Title: PF3D7_1328100 Proteasome subunit beta, Plasmodium falciparum [Q8I6T3]

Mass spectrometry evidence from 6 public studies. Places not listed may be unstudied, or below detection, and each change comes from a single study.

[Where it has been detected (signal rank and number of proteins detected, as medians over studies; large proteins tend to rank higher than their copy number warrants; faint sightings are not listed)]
  asexual blood stage (Plasmodium falciparum with Homo sapiens); #570 of 5900 (1 study)
  stage V gametocytes; #490 of 2300 (1 study)
  cultured cells; #680 of 3800 (2 studies, 460 to 900)
  gametocytes; #1200 of 4300 (1 study)
  cultured cells (Plasmodium falciparum with Homo sapiens); #1000 of 2500 (1 study)

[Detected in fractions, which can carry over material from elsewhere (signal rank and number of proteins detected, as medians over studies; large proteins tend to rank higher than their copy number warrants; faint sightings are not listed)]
  gametocytes, 25-35% sucrose fraction; #430 of 1600 (1 study)

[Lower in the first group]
  GID1 knockout vs wild type — Plasmodium falciparum parasites in cultured human red blood cells, whole cell lysate — 1.7x (n=5)
  GID2 knockout vs wild type — Plasmodium falciparum parasites in cultured human red blood cells, whole cell lysate — 2x (n=5)
  DPL deletion vs wild type, day 12 — Plasmodium falciparum IGP2 gametocytes in cultured human red blood cells — 1.6x (n=4)